Title: Mus musculus Dual specificity phosphatase 16 (Dusp16)

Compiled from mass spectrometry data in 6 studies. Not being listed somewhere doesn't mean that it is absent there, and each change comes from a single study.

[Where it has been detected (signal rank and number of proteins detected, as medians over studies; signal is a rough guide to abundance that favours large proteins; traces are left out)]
• glomeruli	no. 6700 of 9700 (1 study)

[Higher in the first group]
• 450 mOsm/l medium vs 350 mOsm/l control, both at 37 °C, in quiescent primary lung fibroblasts from mice, grown to confluence in culture: 1.5x (n=2)

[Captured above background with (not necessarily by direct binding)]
• FLAG-Eif4a2 PTC pull-down vs empty FLAG vector, in anti-FLAG pull-downs from Eif4a2-knockout mouse embryonic stem cells: quantified only in Eif4a2 PTC (n=3)

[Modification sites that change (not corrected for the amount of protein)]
• S397 phosphorylation (Q6PCP3): insulin (100 nM, 10 min) vs no insulin, in dexamethasone-treated cells, in mouse 3T3-L1 adipocytes differentiated in culture: 1.6x lower (n=4)
• S397 phosphorylation (Q6PCP3): etoposide (0.5 µM, 4 h) vs untreated, in mouse embryonic stem cells grown in SILAC medium: 1.6x higher (n=2)
• S441 phosphorylation (Q6PCP3): HBSS starvation (1 h) vs fed DMEM, in ULK1-re-expressing cells, in ULK1/ULK2 double knockout mouse embryonic fibroblasts: 2.2x lower (n=5)
• S454 phosphorylation (Q920R2): 450 mOsm/l medium vs 350 mOsm/l control, both at 37 °C, in quiescent primary lung fibroblasts from mice, grown to confluence in culture: 1.6x higher (n=2)
• S607 phosphorylation (Q920R2): 450 mOsm/l medium vs 350 mOsm/l control, both at 37 °C, in quiescent primary lung fibroblasts from mice, grown to confluence in culture: 1.4x higher (n=2)